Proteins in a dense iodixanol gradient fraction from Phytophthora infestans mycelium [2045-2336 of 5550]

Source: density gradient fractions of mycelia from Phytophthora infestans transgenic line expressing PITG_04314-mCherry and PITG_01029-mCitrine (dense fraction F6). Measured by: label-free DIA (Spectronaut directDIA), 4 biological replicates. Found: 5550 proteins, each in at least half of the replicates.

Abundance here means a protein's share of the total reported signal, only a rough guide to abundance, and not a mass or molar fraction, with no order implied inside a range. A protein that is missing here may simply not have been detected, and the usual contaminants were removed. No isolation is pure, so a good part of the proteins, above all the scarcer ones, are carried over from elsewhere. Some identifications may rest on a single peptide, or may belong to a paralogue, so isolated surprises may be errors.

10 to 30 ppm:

| gene | accession | protein |
| --- | --- | --- |
| PITG_00045 | transcript=PITG_00045-t26_1 | myosin-like protein |
| PITG_00051 | transcript=PITG_00051-t26_1 | DNA-directed RNA polymerase III subunit RPC6, putative |
| PITG_00062 | transcript=PITG_00062-t26_1 | Mitochondrial Protein Translocase (MPT) Family |
| PITG_00163 | transcript=PITG_00163-t26_1 | threonine dehydratase, mitochondrial precursor |
| PITG_00189 | transcript=PITG_00189-t26_1 | conserved hypothetical protein |
| PITG_00192 | transcript=PITG_00192-t26_1 | conserved hypothetical protein |
| PITG_00220 | transcript=PITG_00220-t26_1 | general transcription factor IIH subunit, putative |
| PITG_00350 | transcript=PITG_00350-t26_1 | COP9 signalosome complex subunit 1, putative |
| PITG_00395 | transcript=PITG_00395-t26_1 | cathepsin B, cysteine protease family C01A, putative |
| PITG_00442 | transcript=PITG_00442-t26_1 | cytochrome c/c1 heme lyase, putative |
| PITG_00457 | transcript=PITG_00457-t26_1 | conserved hypothetical protein |
| PITG_00459 | transcript=PITG_00459-t26_1 | coatomer subunit zeta-1, putative |
| PITG_00466 | transcript=PITG_00466-t26_1 | conserved hypothetical protein |
| PITG_00636 | transcript=PITG_00636-t26_1 | urease, putative |
| PITG_00651 | transcript=PITG_00651-t26_1 | centromere/kinetochore protein, putative |
| PITG_00734 | transcript=PITG_00734-t26_1 | conserved hypothetical protein |
| PITG_00819 | transcript=PITG_00819-t26_1 | conserved hypothetical protein |
| PITG_00828 | transcript=PITG_00828-t26_1 | phosphatidylinositol kinase (PIK-5) |
| PITG_00884 | transcript=PITG_00884-t26_1 | conserved hypothetical protein |
| PITG_00938 | transcript=PITG_00938-t26_1 | conserved hypothetical protein |
| PITG_00979 | transcript=PITG_00979-t26_1 | conserved hypothetical protein |
| PITG_01070 | transcript=PITG_01070-t26_1 | conserved hypothetical protein |
| PITG_01180 | transcript=PITG_01180-t26_1 | cell division protein ftsZ |
| PITG_01215 | transcript=PITG_01215-t26_1 | ribosomal large subunit pseudouridine synthase F, putative |
| PITG_01239 | transcript=PITG_01239-t26_1 | conserved hypothetical protein |
| PITG_01282 | transcript=PITG_01282-t26_1 | conserved hypothetical protein |
| PITG_01407 | transcript=PITG_01407-t26_1 | D-isomer specific 2-hydroxyacid dehydrogenase, putative |
| PITG_01569 | transcript=PITG_01569-t26_1 | nardilysin, putative |
| PITG_01592 | transcript=PITG_01592-t26_1 | conserved hypothetical protein |
| PITG_01602 | transcript=PITG_01602-t26_1 | conserved hypothetical protein |
| PITG_01622 | transcript=PITG_01622-t26_1 | myosin-like protein |
| PITG_01626 | transcript=PITG_01626-t26_1 | Drug/Metabolite Transporter (DMT) Superfamily |
| PITG_01711 | transcript=PITG_01711-t26_1 | anthranilate synthase component I, putative |
| PITG_01720 | transcript=PITG_01720-t26_1 | conserved hypothetical protein |
| PITG_01740 | transcript=PITG_01740-t26_1 | conserved hypothetical protein |
| PITG_01748 | transcript=PITG_01748-t26_1 | mitochondrial inner membrane protein OXA1 |
| PITG_01749 | transcript=PITG_01749-t26_1 | conserved hypothetical protein |
| PITG_01770 | transcript=PITG_01770-t26_1 | leukocyte receptor cluster member 8 |
| PITG_01775 | transcript=PITG_01775-t26_1 | protein phosphatase 2C, putative |
| PITG_01781 | transcript=PITG_01781-t26_1 | heterogeneous nuclear ribonucleoprotein A1, putative |
| PITG_01785 | transcript=PITG_01785-t26_1 | conserved hypothetical protein |
| PITG_01814 | transcript=PITG_01814-t26_1 | conserved hypothetical protein |
| PITG_01884 | transcript=PITG_01884-t26_1 | Crinkler (CRN) family protein |
| PITG_01941 | transcript=PITG_01941-t26_1 | conserved hypothetical protein |
| PITG_01960 | transcript=PITG_01960-t26_1 | conserved hypothetical protein |
| PITG_01963 | transcript=PITG_01963-t26_1 | conserved hypothetical protein |
| PITG_01991 | transcript=PITG_01991-t26_1 | conserved hypothetical protein |
| PITG_02023 | transcript=PITG_02023-t26_1 | conserved hypothetical protein |
| PITG_02047 | transcript=PITG_02047-t26_1 | conserved hypothetical protein |
| PITG_02105 | transcript=PITG_02105-t26_1 | uracil phosphoribosyltransferase, putative |
| PITG_02115 | transcript=PITG_02115-t26_1 | propionyl-CoA carboxylase beta chain, mitochondrial precursor |
| PITG_02122 | transcript=PITG_02122-t26_1 | glucosamine-fructose-6-phosphate aminotransferase |
| PITG_02555 | transcript=PITG_02555-t26_1 | conserved hypothetical protein |
| PITG_02582 | transcript=PITG_02582-t26_1 | C2 domain-containing protein, putative |
| PITG_02592 | transcript=PITG_02592-t26_1 | conserved hypothetical protein |
| PITG_02627 | transcript=PITG_02627-t26_1 | conserved hypothetical protein |
| PITG_02661 | transcript=PITG_02661-t26_1 | conserved hypothetical protein |
| PITG_02667 | transcript=PITG_02667-t26_1 | conserved hypothetical protein |
| PITG_02730 | transcript=PITG_02730-t26_1 | conserved hypothetical protein |
| PITG_02731 | transcript=PITG_02731-t26_1 | conserved hypothetical protein |
| PITG_02741 | transcript=PITG_02741-t26_1 | glutaredoxin |
| PITG_02745 | transcript=PITG_02745-t26_1 | casein kinase II subunit beta |
| PITG_02839 | transcript=PITG_02839-t26_1 | DEAD/DEAH box RNA helicase, putative |
| PITG_02901 | transcript=PITG_02901-t26_1 | glycoside hydrolase, putative |
| PITG_02974 | transcript=PITG_02974-t26_1 | conserved hypothetical protein |
| PITG_02975 | transcript=PITG_02975-t26_1 | conserved hypothetical protein |
| PITG_03044 | transcript=PITG_03044-t26_1 | autophagy-related protein, putative |
| PITG_03267 | transcript=PITG_03267-t26_1 | conserved hypothetical protein |
| PITG_03322 | transcript=PITG_03322-t26_1 | prolyl-tRNA synthetase, putative |
| PITG_03386 | transcript=PITG_03386-t26_1 | conserved hypothetical protein |
| PITG_03390 | transcript=PITG_03390-t26_1 | WD domain-containing protein, putative |
| PITG_03398 | transcript=PITG_03398-t26_1 | histidyl-tRNA synthetase, putative |
| PITG_03410 | transcript=PITG_03410-t26_1 | acetolactate synthase small subunit, putative |
| PITG_03422 | transcript=PITG_03422-t26_1 | conserved hypothetical protein |
| PITG_03436 | transcript=PITG_03436-t26_1 | conserved hypothetical protein |
| PITG_03459 | transcript=PITG_03459-t26_1 | COP9 signalosome complex subunit, putative |
| PITG_03653 | transcript=PITG_03653-t26_1 | protein phosphatase 2 |
| PITG_03757 | transcript=PITG_03757-t26_1 |  |
| PITG_03778 | transcript=PITG_03778-t26_1 | Poly(A) polymerase, putative |
| PITG_03783 | transcript=PITG_03783-t26_1 | Mitochondrial Protein Translocase (MPT) Family |
| PITG_03832 | transcript=PITG_03832-t26_1 | mitochondrial Rho GTPase, putative |
| PITG_03845 | transcript=PITG_03845-t26_1 | conserved hypothetical protein |
| PITG_03860 | transcript=PITG_03860-t26_1 | HECT E3 ubiquitin ligase, putative |
| PITG_03902 | transcript=PITG_03902-t26_1 | conserved hypothetical protein |
| PITG_03939 | transcript=PITG_03939-t26_1 | conserved hypothetical protein |
| PITG_04321 | transcript=PITG_04321-t26_1 | conserved hypothetical protein |
| PITG_04342 | transcript=PITG_04342-t26_1 | conserved hypothetical protein |
| PITG_04427 | transcript=PITG_04427-t26_1 | conserved hypothetical protein |
| PITG_04670 | transcript=PITG_04670-t26_1 | conserved hypothetical protein |
| PITG_04860 | transcript=PITG_04860-t26_1 | conserved hypothetical protein |
| PITG_04908 | transcript=PITG_04908-t26_1 | conserved hypothetical protein |
| PITG_04991 | transcript=PITG_04991-t26_1 | conserved hypothetical protein |
| PITG_05011 | transcript=PITG_05011-t26_1 | 5A endo-1,4-betaglucanase, putative |
| PITG_05075 | transcript=PITG_05075-t26_1 | conserved hypothetical protein |
| PITG_05128 | transcript=PITG_05128-t26_1 | conserved hypothetical protein |
| PITG_05260 | transcript=PITG_05260-t26_1 | pre-mRNA-splicing factor ATP-dependent RNA helicase PRP16 |
| PITG_05369 | transcript=PITG_05369-t26_1 | DNA polymerase epsilon subunit, putative |
| PITG_05545 | transcript=PITG_05545-t26_1 | conserved hypothetical protein |
| PITG_05565 | transcript=PITG_05565-t26_1 | conserved hypothetical protein |
| PITG_05569 | transcript=PITG_05569-t26_1 | conserved hypothetical protein |
| PITG_05688 | transcript=PITG_05688-t26_1 | splicing factor U2AF 35 kDa subunit |
| PITG_05694 | transcript=PITG_05694-t26_1 | transcription elongation factor SPT4 |
| PITG_05796 | transcript=PITG_05796-t26_1 | ribosomal RNA-processing protein, putative |
| PITG_05921 | transcript=PITG_05921-t26_1 | conserved hypothetical protein |
| PITG_05938 | transcript=PITG_05938-t26_1 | conserved hypothetical protein |
| PITG_06002 | transcript=PITG_06002-t26_1 | mismatch repair endonuclease pms1, putative |
| PITG_06220 | transcript=PITG_06220-t26_1 | conserved hypothetical protein |
| PITG_06385 | transcript=PITG_06385-t26_1 | conserved hypothetical protein |
| PITG_06454 | transcript=PITG_06454-t26_1 | adenosylmethionine-8-amino-7-oxononanoate aminotransferase, putative |
| PITG_06501 | transcript=PITG_06501-t26_1 | conserved hypothetical protein |
| PITG_06510 | transcript=PITG_06510-t26_1 | conserved hypothetical protein |
| PITG_06659 | transcript=PITG_06659-t26_1 | conserved hypothetical protein |
| PITG_06710 | transcript=PITG_06710-t26_1 | conserved hypothetical protein |
| PITG_06776 | transcript=PITG_06776-t26_1 | RAC family serine/threonine-protein kinase |
| PITG_06790 | transcript=PITG_06790-t26_1 | Ufm1-conjugating enzyme 1 |
| PITG_06913 | transcript=PITG_06913-t26_1 | conserved hypothetical protein |
| PITG_06945 | transcript=PITG_06945-t26_1 | conserved hypothetical protein |
| PITG_06966 | transcript=PITG_06966-t26_1 | conserved hypothetical protein |
| PITG_07038 | transcript=PITG_07038-t26_1 | serine/threonine-protein phosphatase ppe1 |
| PITG_07099 | transcript=PITG_07099-t26_1 | conserved hypothetical protein |
| PITG_07140 | transcript=PITG_07140-t26_1 | conserved hypothetical protein |
| PITG_07195 | transcript=PITG_07195-t26_1 | AP-4 complex subunit sigma, putative |
| PITG_07243 | transcript=PITG_07243-t26_1 | conserved hypothetical protein |
| PITG_07277 | transcript=PITG_07277-t26_1 | exopolysaccharide phosphotransferase, putative |
| PITG_07285 | transcript=PITG_07285-t26_1 | conserved hypothetical protein |
| PITG_07318 | transcript=PITG_07318-t26_1 | GTPase, putative |
| PITG_07399 | transcript=PITG_07399-t26_1 | DNA replication licensing factor MCM5 |
| PITG_07703 | transcript=PITG_07703-t26_1 | conserved hypothetical protein |
| PITG_07884 | transcript=PITG_07884-t26_1 | XTP3-transactivated gene A protein |
| PITG_07890 | transcript=PITG_07890-t26_1 | conserved hypothetical protein |
| PITG_08001 | transcript=PITG_08001-t26_1 | glucosylceramidase, putative |
| PITG_08019 | transcript=PITG_08019-t26_1 | conserved hypothetical protein |
| PITG_08024 | transcript=PITG_08024-t26_1 | conserved hypothetical protein |
| PITG_08032 | transcript=PITG_08032-t26_1 | P-type ATPase (P-ATPase) Superfamily |
| PITG_08172 | transcript=PITG_08172-t26_1 | conserved hypothetical protein |
| PITG_08189 | transcript=PITG_08189-t26_1 | pre-mRNA-splicing factor, Crooked neck-like protein |
| PITG_08235 | transcript=PITG_08235-t26_1 | conserved hypothetical protein |
| PITG_08594 | transcript=PITG_08594-t26_1 | conserved hypothetical protein |
| PITG_08696 | transcript=PITG_08696-t26_1 | iron-sulfur cluster scaffold protein Nfu-like protein |
| PITG_08810 | transcript=PITG_08810-t26_1 | conserved hypothetical protein |
| PITG_08826 | transcript=PITG_08826-t26_1 | conserved hypothetical protein |
| PITG_08932 | transcript=PITG_08932-t26_1 | conserved hypothetical protein |
| PITG_08984 | transcript=PITG_08984-t26_1 | protein kinase, putative |
| PITG_09004 | transcript=PITG_09004-t26_1 | conserved hypothetical protein |
| PITG_09244 | transcript=PITG_09244-t26_1 | conserved hypothetical protein |
| PITG_09277 | transcript=PITG_09277-t26_1 | conserved hypothetical protein |
| PITG_09296 | transcript=PITG_09296-t26_1 | sterol 3-beta-glucosyltransferase, putative |
| PITG_09387 | transcript=PITG_09387-t26_1 | aspartyl protease family A01A, putative |
| PITG_09426 | transcript=PITG_09426-t26_1 | conserved hypothetical protein |
| PITG_09427 | transcript=PITG_09427-t26_1 | conserved hypothetical protein |
| PITG_09453 | transcript=PITG_09453-t26_1 | conserved hypothetical protein |
| PITG_09472 | transcript=PITG_09472-t26_1 | conserved hypothetical protein |
| PITG_09475 | transcript=PITG_09475-t26_1 | conserved hypothetical protein |
| PITG_09585 | transcript=PITG_09585-t26_1 | secreted RxLR effector peptide protein, putative |
| PITG_09587 | transcript=PITG_09587-t26_1 | mannose-P-dolichol utilization defect 1 protein |
| PITG_09786 | transcript=PITG_09786-t26_1 | conserved hypothetical protein |
| PITG_09827 | transcript=PITG_09827-t26_1 | mitotic checkpoint protein, putative |
| PITG_09963 | transcript=PITG_09963-t26_1 | cellulose synthase catalytic subunit, putative |
| PITG_09986 | transcript=PITG_09986-t26_1 | conserved hypothetical protein |
| PITG_09987 | transcript=PITG_09987-t26_1 | tRNA pseudouridine synthase, putative |
| PITG_09988 | transcript=PITG_09988-t26_1 | conserved hypothetical protein |
| PITG_10011 | transcript=PITG_10011-t26_1 | polyketide hydroxylase, putative |
| PITG_10016 | transcript=PITG_10016-t26_1 | conserved hypothetical protein |
| PITG_10120 | transcript=PITG_10120-t26_1 | conserved hypothetical protein |
| PITG_10163 | transcript=PITG_10163-t26_1 | conserved hypothetical protein |
| PITG_10416 | transcript=PITG_10416-t26_1 | nuclear pore glycoprotein, putative |
| PITG_10462 | transcript=PITG_10462-t26_1 | conserved hypothetical protein |
| PITG_10463 | transcript=PITG_10463-t26_1 | conserved hypothetical protein |
| PITG_10729 | transcript=PITG_10729-t26_1 | conserved hypothetical protein |
| PITG_10859 | transcript=PITG_10859-t26_1 | kinesin-like protein |
| PITG_10877 | transcript=PITG_10877-t26_1 | peptidyl-prolyl cis-trans isomerase, putative |
| PITG_10971 | transcript=PITG_10971-t26_1 | protein kinase, putative |
| PITG_11098 | transcript=PITG_11098-t26_1 | conserved hypothetical protein |
| PITG_11176 | transcript=PITG_11176-t26_1 | conserved hypothetical protein |
| PITG_11195 | transcript=PITG_11195-t26_1 | conserved hypothetical protein |
| PITG_11272 | transcript=PITG_11272-t26_1 | histone demethylase, putative |
| PITG_11369 | transcript=PITG_11369-t26_1 | conserved hypothetical protein |
| PITG_11458 | transcript=PITG_11458-t26_1 | prostaglandin E synthase, putative |
| PITG_11459 | transcript=PITG_11459-t26_1 | conserved hypothetical protein |
| PITG_11527 | transcript=PITG_11527-t26_1 | conserved hypothetical protein |
| PITG_11750 | transcript=PITG_11750-t26_1 | serine/threonine protein phosphatase 2A 59 kDa regulatory subunit B' gamma, putative |
| PITG_11755 | transcript=PITG_11755-t26_1 | putative GPI-anchored serine-threonine rich hypothetical protein |
| PITG_11782 | transcript=PITG_11782-t26_1 | calcium-binding protein, putative |
| PITG_11795 | transcript=PITG_11795-t26_1 | ATP-dependent RNA helicase SUPV3L1, putative |
| PITG_11805 | transcript=PITG_11805-t26_1 | splicing factor, arginine/serine-rich, putative |
| PITG_11914 | transcript=PITG_11914-t26_1 | acetyltransferase (GNAT) family protein, putative |
| PITG_12194 | transcript=PITG_12194-t26_1 | biotin-protein ligase, putative |
| PITG_12228 | transcript=PITG_12228-t26_1 | NADH-cytochrome b5 reductase, putative |
| PITG_12229 | transcript=PITG_12229-t26_1 | DNA repair endonuclease XPF, putative |
| PITG_12495 | transcript=PITG_12495-t26_1 | hydroxymethylglutaryl-CoA synthase |
| PITG_12526 | transcript=PITG_12526-t26_1 | conserved hypothetical protein |
| PITG_12530 | transcript=PITG_12530-t26_1 | conserved hypothetical protein |
| PITG_12550 | transcript=PITG_12550-t26_1 | conserved hypothetical protein |
| PITG_12699 | transcript=PITG_12699-t26_1 | serine/threonine protein kinase |
| PITG_12794 | transcript=PITG_12794-t26_1 | conserved hypothetical protein |
| PITG_13029 | transcript=PITG_13029-t26_1 | conserved hypothetical protein |
| PITG_13041 | transcript=PITG_13041-t26_1 | RNA polymerase-associated protein RTF1 |
| PITG_13056 | transcript=PITG_13056-t26_1 | Mitochondrial Carrier (MC) Family |
| PITG_13128 | transcript=PITG_13128-t26_1 | 7-dehydrocholesterol reductase |
| PITG_13152 | transcript=PITG_13152-t26_1 | conserved hypothetical protein |
| PITG_13366 | transcript=PITG_13366-t26_1 | conserved hypothetical protein |
| PITG_13441 | transcript=PITG_13441-t26_1 | phosphatidylinositol kinase (PIK-F) |
| PITG_13615 | transcript=PITG_13615-t26_1 | dimethyladenosine transferase, putative |
| PITG_13728 | transcript=PITG_13728-t26_1 | NADH dehydrogenase |
| PITG_13841 | transcript=PITG_13841-t26_1 | conserved hypothetical protein |
| PITG_13845 | transcript=PITG_13845-t26_1 | conserved hypothetical protein |
| PITG_13970 | transcript=PITG_13970-t26_1 | conserved hypothetical protein |
| PITG_14000 | transcript=PITG_14000-t26_1 | conserved hypothetical protein |
| PITG_14106 | transcript=PITG_14106-t26_1 | conserved hypothetical protein |
| PITG_14151 | transcript=PITG_14151-t26_1 | conserved hypothetical protein |
| PITG_14231 | transcript=PITG_14231-t26_1 | importin subunit alpha, putative |
| PITG_14255 | transcript=PITG_14255-t26_1 | hypothetical protein |
| PITG_14325 | transcript=PITG_14325-t26_1 | methylenetetrahydrofolate dehydrogenase |
| PITG_14484 | transcript=PITG_14484-t26_1 | conserved hypothetical protein |
| PITG_14637 | transcript=PITG_14637-t26_1 | conserved hypothetical protein |
| PITG_14727 | transcript=PITG_14727-t26_1 | callose synthase, putative |
| PITG_14918 | transcript=PITG_14918-t26_1 | riboflavin biosynthesis protein ribBA, putative |
| PITG_14939 | transcript=PITG_14939-t26_1 | glucosidase, putative |
| PITG_14975 | transcript=PITG_14975-t26_1 | acetoacetyl-coenzyme A synthetase |
| PITG_15141 | transcript=PITG_15141-t26_1 | conserved hypothetical protein |
| PITG_15212 | transcript=PITG_15212-t26_1 | conserved hypothetical protein |
| PITG_15248 | transcript=PITG_15248-t26_1 | catalase |
| PITG_15310 | transcript=PITG_15310-t26_1 | actin-like protein |
| PITG_15687 | transcript=PITG_15687-t26_1 | conserved hypothetical protein |
| PITG_15738 | transcript=PITG_15738-t26_1 | conserved hypothetical protein |
| PITG_15781 | transcript=PITG_15781-t26_1 | WD domain-containing protein, putative |
| PITG_15784 | transcript=PITG_15784-t26_1 | polyadenylate-binding protein 2 |
| PITG_15892 | transcript=PITG_15892-t26_1 | calcium/calmodulin dependent protein kinase, putative |
| PITG_15906 | transcript=PITG_15906-t26_1 | DNA repair protein RAD51 |
| PITG_15970 | transcript=PITG_15970-t26_1 | tau-tubulin kinase, putative |
| PITG_16067 | transcript=PITG_16067-t26_1 | conserved hypothetical protein |
| PITG_16098 | transcript=PITG_16098-t26_1 | D-isomer specific 2-hydroxyacid dehydrogenase, putative |
| PITG_16116 | transcript=PITG_16116-t26_1 | conserved hypothetical protein |
| PITG_16137 | transcript=PITG_16137-t26_1 | conserved hypothetical protein |
| PITG_16477 | transcript=PITG_16477-t26_1 | short-chain specific acyl-CoA dehydrogenase, mitochondrial precursor |
| PITG_16618 | transcript=PITG_16618-t26_1 | Crinkler (CRN) family protein |
| PITG_16670 | transcript=PITG_16670-t26_1 | conserved hypothetical protein |
| PITG_16732 | transcript=PITG_16732-t26_1 | conserved hypothetical protein |
| PITG_16797 | transcript=PITG_16797-t26_1 | tubulin-specific chaperone D, putative |
| PITG_16865 | transcript=PITG_16865-t26_1 | aldose 1-epimerase, putative |
| PITG_17074 | transcript=PITG_17074-t26_1 | 3-demethylubiquinone-9 3-methyltransferase, putative |
| PITG_17112 | transcript=PITG_17112-t26_1 | conserved hypothetical protein |
| PITG_17135 | transcript=PITG_17135-t26_1 | arginine n-methyltransferase, putative |
| PITG_17153 | transcript=PITG_17153-t26_1 | threonyl-tRNA synthetase |
| PITG_17280 | transcript=PITG_17280-t26_1 | conserved hypothetical protein |
| PITG_17334 | transcript=PITG_17334-t26_1 | conserved hypothetical protein |
| PITG_17365 | transcript=PITG_17365-t26_1 | U3 small nucleolar RNA-associated protein, putative |
| PITG_17384 | transcript=PITG_17384-t26_1 | conserved hypothetical protein |
| PITG_17592 | transcript=PITG_17592-t26_1 | mannosyl-oligosaccharide glucosidase, putative |
| PITG_17594 | transcript=PITG_17594-t26_1 | conserved hypothetical protein |
| PITG_17602 | transcript=PITG_17602-t26_1 | conserved hypothetical protein |
| PITG_17778 | transcript=PITG_17778-t26_1 | calcium/calmodulin-dependent protein kinase II |
| PITG_17781 | transcript=PITG_17781-t26_1 | conserved hypothetical protein |
| PITG_17790 | transcript=PITG_17790-t26_1 | 5-aminolevulinate synthase, putative |
| PITG_17929 | transcript=PITG_17929-t26_1 | signal peptidase complex catalytic subunit SEC11A, putative |
| PITG_18018 | transcript=PITG_18018-t26_1 | ribosome-recycling factor, putative |
| PITG_18019 | transcript=PITG_18019-t26_1 | MMS19 nucleotide excision repair protein |
| PITG_18056 | transcript=PITG_18056-t26_1 | conserved hypothetical protein |
| PITG_18063 | transcript=PITG_18063-t26_1 | bifunctional polynucleotide phosphatase/kinase, putative |
| PITG_18083 | transcript=PITG_18083-t26_1 | alkaline phosphatase, putative |
| PITG_18088 | transcript=PITG_18088-t26_1 | conserved hypothetical protein |
| PITG_18140 | transcript=PITG_18140-t26_1 | Crinkler (CRN) family protein |
| PITG_18184 | transcript=PITG_18184-t26_1 | conserved hypothetical protein |
| PITG_18304 | transcript=PITG_18304-t26_1 | conserved hypothetical protein |
| PITG_18359 | transcript=PITG_18359-t26_1 | ubiquitin-specific protease, putative |
| PITG_18623 | transcript=PITG_18623-t26_1 | polycomb protein, putative |
| PITG_18641 | transcript=PITG_18641-t26_1 | conserved hypothetical protein |
| PITG_18746 | transcript=PITG_18746-t26_1 | conserved hypothetical protein |
| PITG_18950 | transcript=PITG_18950-t26_1 | conserved hypothetical protein |
| PITG_18973 | transcript=PITG_18973-t26_1 | conserved hypothetical protein |
| PITG_19045 | transcript=PITG_19045-t26_1 | conserved hypothetical protein |
| PITG_19064 | transcript=PITG_19064-t26_1 | pre-mRNA-splicing factor ISY1 |
| PITG_19199 | transcript=PITG_19199-t26_1 | arginine N-methyltransferase, putative |
| PITG_19208 | transcript=PITG_19208-t26_1 | conserved hypothetical protein |
| PITG_19257 | transcript=PITG_19257-t26_1 | calcineurin-like phosphoesterase, putative |
| PITG_19474 | transcript=PITG_19474-t26_1 | cobalamin adenosyltransferase, putative |
| PITG_19533 | transcript=PITG_19533-t26_1 | cleavage and polyadenylation specificity factor subunit, putative |
| PITG_19537 | transcript=PITG_19537-t26_1 | calnexin, putative |
| PITG_19993 | transcript=PITG_19993-t26_1 | GMP synthase |
| PITG_20081 | transcript=PITG_20081-t26_1 | conserved hypothetical protein |
| PITG_20213 | transcript=PITG_20213-t26_1 | guanine nucleotide-binding protein |
| PITG_20388 | transcript=PITG_20388-t26_1 | conserved hypothetical protein |
| PITG_20593 | transcript=PITG_20593-t26_1 | conserved hypothetical protein |
| PITG_21173 | transcript=PITG_21173-t26_1 | nucleotide-binding protein 1 |
| PITG_21185 | transcript=PITG_21185-t26_1 | RPS6 protein kinase |
| PITG_21186 | transcript=PITG_21186-t26_1 | conserved hypothetical protein |
| PITG_21600 | transcript=PITG_21600-t26_1 | conserved hypothetical protein |
| PITG_22946 | transcript=PITG_22946-t26_1 | acyl-protein thioesterase, putative |
| PITG_23006 | transcript=PITG_23006-t26_1 | hybrid signal transduction histidine kinase, putative |
| PITG_23142 | transcript=PITG_23142-t26_1 | peptidylprolyl isomerase |
| PITG_23159 | transcript=PITG_23159-t26_1 | HECT E3 ubiquitin ligase, putative |
| PITG_23175 | transcript=PITG_23175-t26_1 | Crinkler (CRN) family protein |